## Effect of mutating Trp codons in both trp leader peptides on the proteome of a Pseudomonas aeruginosa PA14 miaA mutant

Tryptophan biosynthesis genes in Pseudomonas aeruginosa are regulated by attenuation at two leader peptides that contain Trp codons. Loss of the tRNA modification enzyme MiaA causes ribosomes to stall at these codons and relieves attenuation. In this miaA deletion strain, Trp codons were replaced by alanine in both leaders (W10A/W12A and W18A/W20A). It was then compared with the miaA deletion alone.

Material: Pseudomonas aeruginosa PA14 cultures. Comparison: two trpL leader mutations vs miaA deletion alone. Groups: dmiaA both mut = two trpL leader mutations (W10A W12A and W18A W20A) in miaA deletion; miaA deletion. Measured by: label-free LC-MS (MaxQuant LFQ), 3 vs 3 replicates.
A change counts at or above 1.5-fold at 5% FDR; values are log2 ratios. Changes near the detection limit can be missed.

Of 2545 proteins compared, 8 were higher and 16 lower in “dmiaA both mut” than in “miaA deletion”.

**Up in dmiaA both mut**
PA14_11410: +1.9, 3/3 agree; 3-methylmercaptopropionyl-CoA dehydrogenase (PA14_06620): +1.7, 3/3 agree; Putative acetyltransferase (PA14_41930): +1.5, 3/3 agree; PA14_04860: +1.5, 3/3 agree; PA14_62530: +1.3, 3/3 agree; PA14_51530: +1.3, 3/3 agree; PA14_09050: +0.8, 3/3 agree; DUF1329 domain-containing protein (PA14_24300): +0.6, 3/3 agree.

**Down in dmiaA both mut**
PA14_07940: -9.2, 3/3 agree; PA14_08340: -5.8, 3/3 agree; Anthranilate phosphoribosyltransferase (trpD): -3.8, 3/3 agree; Indole-3-glycerol phosphate synthase (trpC): -2.1, 3/3 agree; PA14_07930: -2.0, 3/3 agree; Tryptophan synthase alpha chain (trpA): -1.5, 3/3 agree; PA14_00450: -1.3, 3/3 agree; PA14_04920: -1.2, 3/3 agree; Putative lipoprotein (PA14_16610): -1.1, 3/3 agree; PA14_01620: -1.1, 3/3 agree; PA14_60950: -1.1, 3/3 agree; Putative exported protein (PA14_29820): -1.0, 3/3 agree; Small ribosomal subunit protein bS6 (rpsF): -0.8, 3/3 agree; Diaminopimelate epimerase (dapF): -0.7, 3/3 agree.

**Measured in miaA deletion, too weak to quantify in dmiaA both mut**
STAS domain-containing protein (PA14_57830): 3/3 replicates; Carboxy-S-adenosyl-L-methionine synthase (cmoA): 3/3 replicates.

The tryptophan biosynthesis enzymes TrpD, TrpC and TrpA decreased, together with the products of PA14_07940 and PA14_08340. This is expected once ribosome stalling at leader Trp codons can no longer prevent termination. The link of the other changes to tryptophan metabolism is not evident.